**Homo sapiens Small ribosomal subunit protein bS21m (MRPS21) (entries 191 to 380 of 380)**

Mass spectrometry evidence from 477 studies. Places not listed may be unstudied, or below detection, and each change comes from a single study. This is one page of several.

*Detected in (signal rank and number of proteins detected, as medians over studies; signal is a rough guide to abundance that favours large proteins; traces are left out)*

SaOS-2 cells — no. 3400 of 5400 (2 studies, 2300 to 4500)
aortic endothelial cells — no. 4300 of 8600 (1 study)
transplanted colon organoids — no. 3200 of 4700 (1 study)
iPSC-derived cardiac cells — no. 3900 of 6800 (1 study)
LP-1 cells — no. 4200 of 8100 (1 study)
foreskin fibroblasts — no. 4000 of 7200 (1 study)
MIA PaCa-2 cells — no. 4000 of 7300 (2 studies, 3600 to 4500)
lung endothelial cells — no. 4300 of 8500 (1 study)
perirhinal cortex — no. 3300 of 4900 (1 study)
KMS-34 cells — no. 3200 of 4700 (1 study)
tumor pericytes — no. 3600 of 5600 (1 study)
kidney endothelial cells — no. 4400 of 8500 (1 study)
DAOY cells — no. 4000 of 7000 (1 study)
placenta barrier model — no. 4000 of 7000 (1 study)
A549 cells (Homo sapiens with Human adenovirus C serotype 5) — no. 3600 of 5600 (1 study)
tonsil — no. 3400 of 5000 (1 study)
THP-1 cells — no. 3800 of 6100 (5 studies, 2700 to 4900)
brain endothelial cells — no. 4500 of 8500 (1 study)
low-grade serous ovarian carcinoma cell lines — no. 3600 of 5500 (1 study)
GAMG cells — no. 4000 of 6600 (1 study)
AGS cells — no. 3600 of 5300 (3 studies, 3400 to 4500)
craniopharyngioma — no. 3600 of 5300 (1 study)
NCI-H660 cells — no. 4800 of 9500 (1 study)
LS180 cells — no. 5200 of 11000 (1 study)
embryoid bodies — no. 4200 of 7200 (1 study)
colon organoids — no. 4300 of 7500 (1 study)
microglia — no. 4300 of 7200 (1 study)
Ewing sarcoma xenograft tumors (Homo sapiens with Mus musculus) — no. 3800 of 5600 (1 study)
glioma stem cells — no. 4200 of 7000 (3 studies, 2400 to 5900)
OCI-Ly1 cells — no. 4500 of 7900 (1 study)
SU.86.86 cells — no. 4500 of 7900 (1 study)
cancer-associated fibroblasts — no. 4100 of 6400 (1 study)
lymphoma cell lines — no. 4900 of 9100 (1 study)
SW480 cells — no. 4300 of 6900 (7 studies, 2200 to 4500)
gastric cancer cell lines — no. 4500 of 7500 (1 study)
synovial fibroblasts — no. 4000 of 6000 (1 study)
AML cells — no. 4100 of 6200 (2 studies, 4000 to 4100)
liver metastasis — no. 4300 of 7000 (1 study)
1321N1 cells — no. 5400 of 11000 (1 study)
liver endothelial cells — no. 4800 of 8400 (1 study)
LS1034 cells — no. 4600 of 7900 (1 study)
glioblastoma cells — no. 4900 of 8700 (2 studies, 4500 to 5300)
cancer cell lines — no. 4300 of 6600 (1 study)
cardiac endothelial cells — no. 4800 of 8400 (1 study)
TEX cells — no. 4400 of 6800 (1 study)
ovarian tumor — no. 4800 of 8100 (2 studies)
SEM cells — no. 4800 of 8100 (1 study)
DLD-1 cells — no. 5100 of 8900 (3 studies, 3000 to 5700)
breast tumor — no. 4500 of 6700 (1 study)
NALM-6 cells — no. 4900 of 8100 (1 study)
valve interstitial cells — no. 4800 of 7600 (1 study)
T-ALL cells — no. 4800 of 7500 (1 study)
EBC-1 cells — no. 4600 of 7100 (1 study)
Huh7 cells (Homo sapiens with Severe acute respiratory syndrome coronavirus 2) — no. 4800 of 7600 (1 study)
medulloblastoma — no. 5000 of 8200 (1 study)
PSN1 cells — no. 5300 of 8900 (1 study)
medulloblastoma tumor — no. 5100 of 8300 (1 study)
293T cells — no. 4900 of 7600 (1 study)
OPM-2 cells — no. 5100 of 8100 (1 study)
blood outgrowth endothelial cells — no. 5100 of 8300 (1 study)
293T cells (Homo sapiens with Severe acute respiratory syndrome coronavirus 2) — no. 4900 of 7600 (1 study)
TT cells — no. 5100 of 8100 (1 study)
COR-L24 cells — no. 5400 of 8500 (1 study)
iPSC-derived neuronal cells — no. 5200 of 7600 (1 study)
SK-MEL-28 cells — no. 6300 of 11000 (1 study)
lentoid bodies — no. 5700 of 8700 (1 study)
cultured cancer cells — no. 5600 of 8300 (1 study)
prefrontal cortex — no. 5700 of 8500 (1 study)
SNU-C5 cells (Homo sapiens with Escherichia coli) — no. 6200 of 9100 (1 study)

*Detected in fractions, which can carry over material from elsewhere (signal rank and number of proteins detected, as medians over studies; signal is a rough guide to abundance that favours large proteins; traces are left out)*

K562 cells, mitochondria soluble fraction — no. 270 of 2200 (1 study)
HEK293T cells, mitoribosomes — no. 140 of 580 (1 study)
mammary epithelial cells, ribosomes — no. 180 of 880 (1 study)
UM-UC-3 cells, extracellular matrix — no. 180 of 650 (1 study)
HEK293T cells, mitochondria — no. 490 of 2800 (3 studies, 230 to 640)
umbilical vein endothelial cells, mitochondria — no. 530 of 2900 (1 study)
HEK293 cells, mitochondria — no. 790 of 4400 (2 studies, 200 to 1400)
HAP1 cells, mitochondria — no. 680 of 2700 (1 study)
K562 cells, mitochondria insoluble fraction — no. 710 of 2700 (1 study)
IMR-90 cells, insoluble fraction — no. 1300 of 7300 (1 study)
U2OS cells, mitochondria-enriched membranes — no. 1100 of 3900 (1 study)
BEAS-2B cells, cytoplasm — no. 1100 of 3800 (1 study)

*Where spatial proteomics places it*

mitochondrion — U2OS cells, Flp-In 293 cells, MRC-5 cells, fibroblasts, HFFF2 cells, liver, HEK293 cells, SGBS adipocytes, THP-1 cells, iNeurons, A549 cells

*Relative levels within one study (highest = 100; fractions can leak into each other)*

KYSE-270 cells 100, SU.86.86 cells 61, COR-L24 cells 45, TT cells 41
fractions of trophectoderm stem cells: nanovesicles 100, whole 33
HepG2 cells 100, SNU-182 cells 92, HuH-1 cells 74, PH5CH hepatocytes 73, down to Hep3B cells 43
MCF7 cells 100, BLM cells 89, NCI-H2030 cells 81, Jurkat cells 77, down to NCI-H1975 cells 47
HepG2 cells 100, SNU-182 cells 92, HuH-1 cells 75, PH5CM-LTb1 cells 75, down to Hep3B cells 43
MCF10A cells 100, BT-549 cells 33, MDA-MB-231 cells 21
fractions of MDA-MB-231 cells: motile vesicles 100, blebbisomes 47, large extracellular vesicles 14

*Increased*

6 Gy irradiation (48 h) vs untreated, in PBRM1 knockout cells, in human 1BR3-hTERT immortalized fibroblasts: 1.3x (n=2)
22Rv1 prostate cancer cells vs benign RWPE-1 cells, both in MEM, in human 22Rv1 prostate cancer cells vs human RWPE-1 benign prostate epithelial cells: 1.8x (n=3)
ITM2B knockdown vs control, in migrasomes purified from human 786-O renal carcinoma cells: 1.5x (n=3)
EBV infection (4 days) vs uninfected, in primary B cells isolated from human peripheral blood and cultured: 1.9x (n=3)
EBV infection (7 days) vs uninfected, in primary B cells isolated from human peripheral blood and cultured: 2x (n=3)
EBV infection (14 days) vs uninfected, in primary B cells isolated from human peripheral blood and cultured: 2x (n=3)
EBV infection (28 days) vs uninfected, in primary B cells isolated from human peripheral blood and cultured: 1.7x (n=3)
adipogenic differentiation (14 days) vs undifferentiated, in human bone marrow-derived mesenchymal stromal cells expanded in culture: 2.5x (n=5)
rosiglitazone vs solvent control, in adipocytes differentiated in culture from stromal vascular fraction cells of human subcutaneous adipose tissue: 3.1x (n=7)
orthochromatic stage vs polychromatophilic stage, in FACS-sorted erythroid cells from in vitro differentiation of human CD34+ hematopoietic stem and progenitor cells: 1.8x (n=4)
5 µM FRB44 vs untreated, in patient-derived GNS166 glioma stem cells cultured as adherent neural stem cell cultures: 1.5x (n=4)
NUP58 hypomorphic mutant clones vs empty vector control, both early passage, in human HAP1 cells: 1.3x (n=3)
replicative senescent vs proliferative, in NP-40-insoluble fraction of human IMR90 lung fibroblasts: 1.5x (n=4)
day 14 of neuronal induction vs undifferentiated iPSCs, in human iPSC-derived cells carrying doxycycline-inducible NGN2, cultured feeder-free: 1.5x (n=3)
day 5 vs day 0 of doxycycline-induced NGN3 differentiation, in human NGN3-inducible iPSC-derived neurons (NGN3m line) differentiated in culture: 1.7x (n=3)
day 5 vs day 3 of doxycycline-induced NGN3 differentiation, in human NGN3-inducible iPSC-derived neurons (NGN3m line) differentiated in culture: 1.5x (n=3)
day 7 of differentiation vs day 0 iPSCs, in human Ff-I01 iPSCs differentiated into hepatocyte-like cells in 2D culture: 1.8x (n=3)
day 9 of differentiation vs day 0 iPSCs, in human Ff-I01 iPSCs differentiated into hepatocyte-like cells in 2D culture: 1.8x (n=3)
day 11 of differentiation vs day 0 iPSCs, in human Ff-I01 iPSCs differentiated into hepatocyte-like cells in 2D culture: 1.9x (n=3)
day 13 of differentiation vs day 0 iPSCs, in human Ff-I01 iPSCs differentiated into hepatocyte-like cells in 2D culture: 2.3x (n=3); this study has 2 more such comparisons
hepatocellular carcinoma tumor vs adjacent non-tumor tissue, in liver tissue from patients with hepatocellular carcinoma: 1.8x (n=124)
LNCaP prostate cancer cells vs benign RWPE-1 cells, both in MEM, in human LNCaP prostate cancer cells vs human RWPE-1 benign prostate epithelial cells: 2.4x (n=3)
lung tumor vs normal tumor-adjacent tissue, in lung tissue of non-small cell lung cancer patients: 1.6x (n=25)
palbociclib (7 days) vs DMSO, in serum-containing medium, in human MDA-MB-231 breast cancer cells: 1.8x (n=2)
palbociclib (7 days) vs DMSO, serum-free medium for the last 24 h, in human MDA-MB-231 breast cancer cells: 1.7x (n=3)
formalin-fixed paraffin-embedded vs fresh frozen preservation, in WHO grade I meningioma tumour tissue from patients: 2.8x (n=8)
IGF1 supplementation vs none, day 3 of differentiation, in primary human myotubes differentiated in culture from skeletal muscle myoblasts in serum-free medium: 2x (n=4)
IGF1 supplementation vs none, day 5 of differentiation, in primary human myotubes differentiated in culture from skeletal muscle myoblasts in serum-free medium: 1.9x (n=4)
day 10 vs day 1 of differentiation, with IGF1, in primary human myotubes differentiated in culture from skeletal muscle myoblasts in serum-free medium: 1.6x (n=4)
PRLX-93936 (500 nM, 10 h) vs DMSO, in human PANC-1 pancreatic cancer cells: 1.5x (n=3)
day 59 duct-like organoids vs day 13 pancreatic progenitors, in pancreatic cells differentiated in vitro from human embryonic stem cell line HUES8: 1.4x (n=3)
500 nM brequinar (7 days) vs DMSO, in human PaTu-8902 pancreatic cancer cells: 2.5x (n=3)
5 uM brequinar (7 days) vs DMSO, in human PaTu-8902 pancreatic cancer cells: 1.7x (n=3)
PC3 prostate cancer cells vs benign RWPE-1 cells, both in MEM, in human PC3 prostate cancer cells vs human RWPE-1 benign prostate epithelial cells: 1.6x (n=3)
retinoic acid in 10% FBS for 6 days vs undifferentiated, in human SH-SY5Y neuroblastoma cells: 1.6x (n=3)
long-term endurance training vs untrained, in men, in vastus lateralis skeletal muscle of adult men: 1.4x (n=9)
temozolomide for 6 days vs untreated, in human U251 glioblastoma cells under continuous temozolomide treatment: 1.6x (n=5)

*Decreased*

PeS-9 (4 µM, 48 h) vs DMSO vehicle, in human 22Rv1 prostate cancer cells: 2.2x (n=3)
LPS (24 h) vs untreated, in differentiated polarized monolayers of human ARPE-19 cells: 3x (n=3)
osteogenic induction for 14 days vs growth medium (day 0), mock control cells, in human ASC/TERT1 adipose-derived mesenchymal stem cells carrying an empty vector: 2x (n=3)
BT-549 triple-negative breast cancer cells vs non-tumorigenic MCF-10A cells, in human BT-549 breast cancer cells vs human MCF-10A breast epithelial cells: 3x (n=9)
IMT1 (24 h) vs untreated, in cultured human cancer cells: 3x (n=5)
IMT1 (48 h) vs untreated, in cultured human cancer cells: 4.8x (n=5)
IMT1 (96 h) vs untreated, in cultured human cancer cells: 7.7x (n=5)
cysteine vs untreated, in human cultured cells: 1.5x (n=3)
20 µM berberine vs DMSO control, in human HCT116 colon cancer cells: quantified only in control (n=3, technical repeats)
40 µM berberine vs DMSO control, in human HCT116 colon cancer cells: quantified only in control (n=3, technical repeats)
AAV5 triple transfection (72 h) vs mock transfection, in human FreeStyle 293-F (HEK293) suspension cells: 1.8x (n=3)
GTPBP8 knockout vs wild type, in mitochondria isolated from human HEK293 cells: 2.8x (n=3)
COX6B1 knockout vs wild type, in human HEK293 cells: 2.4x (n=3)
ATP5F1B knockout vs wild type, in human HEK293 cells: 2x (n=3)
doxycycline-induced SPG7 E409Q vs uninduced (DMSO), in human HEK cells with inducible His-tagged SPG7: 2.9x (n=5)
diclofenac plus interleukin-6 vs interleukin-6 alone, in human HepG2 hepatoma cells: 1.5x (n=3)
diclofenac vs DMSO vehicle, in human HepG2 hepatoma cells: 1.5x (n=3)
day 7 vs day 0 of differentiation, in human imBMEP-A immortalized bone marrow erythroid progenitor cells: 2x (n=8)
pro-fibrotic conditions (no bFGF, higher seeding density) vs control (bFGF), in decellularized extracellular matrix deposited by iPSC-derived cardiac fibroblasts: 2x (n=3)
HSV-1 (MOI 0.1, 5 days) vs mock infection, in human iPSC-derived (KOLF2.1J) neurons differentiated for 21 days: 1.6x (n=3)
TR-57 (150 nM, 48 h) vs DMSO vehicle, in human MDA-MB-231 triple-negative breast cancer cells: 5.3x (n=11)
MDA-MB-231 triple-negative breast cancer cells vs non-tumorigenic MCF-10A cells, in human MDA-MB-231 breast cancer cells vs human MCF-10A breast epithelial cells: 4.3x (n=9)
EZH2 inhibitor vs DMSO, in human OCI-Ly18 diffuse large B cell lymphoma cells: 1.6x (n=4)
STAU1 knockdown vs control, in human RD embryonal rhabdomyosarcoma cells: 1.7x (n=3)
day 3 vs day 0 of neuronal induction, 2D culture, in human ReNcell neural stem cells differentiated into neurons: 1.4x (n=2)
day 8 vs day 0 of neuronal induction, 2D culture, in human ReNcell neural stem cells differentiated into neurons: 1.8x (n=2)
day 18 vs day 0 of neuronal induction, 2D culture, in human ReNcell neural stem cells differentiated into neurons: 1.4x (n=2)
day 8 vs day 0 of neuronal induction, 3D culture, in human ReNcell neural stem cells differentiated into neurons: 1.5x (n=2)
day 18 vs day 0 of neuronal induction, 3D culture, in human ReNcell neural stem cells differentiated into neurons: 1.6x (n=2)
10 µM TBBPA vs DMSO (8 days), in in vitro differentiated human SGBS adipocytes: 1.6x (n=4)
hypoxia vs normoxia, both at pH 7.4, in human SW1222 colorectal cancer cells: 1.7x (n=3)
temozolomide for 21 days vs untreated, in human U251 glioblastoma cells under continuous temozolomide treatment: 1.7x (n=5)

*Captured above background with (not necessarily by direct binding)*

GFP-ELOF1 pull-down vs GFP alone, untreated, in GFP pull-downs from chromatin-enriched fractions of human cells: quantified only in ELOF1 (n=4)
mutant GFP-ELOF1 pull-down vs GFP alone, untreated, in GFP pull-downs from chromatin-enriched fractions of human cells: quantified only in ELOF1 mutant (n=4)
mutant GFP-ELOF1 pull-down vs GFP alone, after UV, in GFP pull-downs from chromatin-enriched fractions of human cells: quantified only in ELOF1 mutant UV (n=4)
2'MOE phosphorothioate SSO pull-down vs beads alone, in streptavidin bead pull-downs from lysates of differentiated human KM571 muscle cells: quantified only in 2'MOE SSO (n=3)
tcDNA phosphorothioate SSO pull-down vs beads alone, in streptavidin bead pull-downs from lysates of differentiated human KM571 muscle cells: quantified only in tcDNA SSO (n=3)
RING1B pull-down vs IgG control, cycling cells, in anti-RING1B pull-downs from human fibroblasts vs anti-IgG pull-downs from human fibroblasts: quantified only in Cycling RING1B (n=3)
RING1B pull-down vs IgG control, quiescent cells, in anti-RING1B pull-downs from human fibroblasts vs anti-IgG pull-downs from human fibroblasts: quantified only in Quiescent RING1B (n=3)
PTBP1 decoy oligonucleotide pull-down vs scrambled oligonucleotide pull-down, in biotinylated RNA oligonucleotide pull-downs from nuclear extract of human HEK293 cells: 2.6x (n=3)
KAT6A wild-type pull-down vs GFP alone, in anti-FLAG pull-downs from human HEK293 cells stably expressing FLAG-HA-tagged proteins: quantified only in KAT6A wild-type (n=2)
KAT6A WH1 KQ-AA mutant pull-down vs GFP alone, in anti-FLAG pull-downs from human HEK293 cells stably expressing FLAG-HA-tagged proteins: quantified only in KAT6A WH1 mutant (n=3)
AMP-Rlig1 pull-down vs bead control, unstressed cells, in pull-downs with recombinant AMP-Rlig1 from lysates of human HEK293 Rlig1-knockout cells vs pull-downs with beads alone from lysates of human HEK293 Rlig1-knockout cells: quantified only in AMP-Rlig1 (n=3)
K57A-Rlig1 pull-down vs bead control, unstressed cells, in pull-downs with recombinant K57A-Rlig1 from lysates of human HEK293 Rlig1-knockout cells vs pull-downs with beads alone from lysates of human HEK293 Rlig1-knockout cells: quantified only in K57A-Rlig1 (n=3)
AMP-Rlig1 pull-down vs bead control, menadione-treated cells, in pull-downs with recombinant AMP-Rlig1 from lysates of human HEK293 Rlig1-knockout cells vs pull-downs with beads alone from lysates of human HEK293 Rlig1-knockout cells: quantified only in AMP-Rlig1 (n=3)
K57A-Rlig1 pull-down vs bead control, menadione-treated cells, in pull-downs with recombinant K57A-Rlig1 from lysates of human HEK293 Rlig1-knockout cells vs pull-downs with beads alone from lysates of human HEK293 Rlig1-knockout cells: quantified only in K57A-Rlig1 (n=3)
TurboID-RNF10 (24 h) pull-down vs TurboID-eGFP (6 h induction) pull-down, in streptavidin pull-downs of biotinylated proteins from human HEK293 Flp-In cells expressing TurboID-RNF10 vs streptavidin pull-downs of biotinylated proteins from human HEK293 Flp-In cells expressing TurboID-eGFP: 2.5x (n=3)
H1.2 pull-down vs empty beads, in Strep-Tactin pull-downs from human HEK293T cell lysate: 32x (n=3)
H1.2 pull-down vs beads only, in Strep-tag pull-downs from human HEK293T cell lysate with recombinant H1.2 bait vs Strep-tag pull-downs from human HEK293T cell lysate with no bait protein: 36x (n=3)
LCA5 pull-down vs RAF1 control pull-down, in Cas9 control cells, in Strep/FLAG-tag pull-downs from human HEK293T cells: 2.2x (n=4)
LCA5 pull-down vs RAF1 control pull-down, in TTC30B knockout cells, in Strep/FLAG-tag pull-downs from human HEK293T cells: 2.3x (n=4)
LCA5 pull-down vs RAF1 control pull-down, in TTC30A/B double knockout cells, in Strep/FLAG-tag pull-downs from human HEK293T cells: 4.1x (n=4)
HA-PRRC2B long pull-down vs HA-mCherry control, in anti-HA pull-downs from human HEK293T cells transiently expressing HA-tagged proteins: 4x (n=4)
Flag-YTHDC1 pull-down vs empty vector pull-down, in anti-FLAG pull-downs from human HEK293T cells: 7.7x (n=3)
HA-tagged IGF2BP2 pull-down vs empty-vector control pull-down, mock-infected, in anti-HA pull-downs from human Huh7.5 hepatoma cells: quantified only in IGF2BP2 mock (n=5)
HA-tagged IGF2BP2 pull-down vs empty-vector control pull-down, Zika virus-infected, in anti-HA pull-downs from human Huh7.5 hepatoma cells: quantified only in IGF2BP2 ZIKV (n=5)
673A-MA probe pull-down vs DMSO no-probe control, in streptavidin pull-downs from human cells with doxycycline-induced NRAS Q61R expression after 14 days of senescence induction: quantified only in 673A-MA probe (n=4)

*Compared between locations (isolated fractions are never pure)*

membrane/organelle fraction vs cytosol, resting cells, in Homo sapiens CD4+ T cells: 14x higher (n=3)
cultured fibroblasts vs cultured keratinocytes, in Homo sapiens: 3.1x lower (n=5)
nuclear fraction vs cytoplasmic fraction, in Homo sapiens HEK293F cells: 2.5x higher (n=4)
MoVes vs small EVs, in extracellular vesicles from human MDA-MB-231 breast cancer cells: quantified only in MoVes (n=3)
nucleus vs whole cell input, in human neural stem cells: 2x lower (n=4)
nucleus vs cytosol, in human neural stem cells: 2x lower (n=4)
extruded nanovesicles vs whole cell lysate, in Homo sapiens trophectoderm stem cells: 2.6x higher (n=5)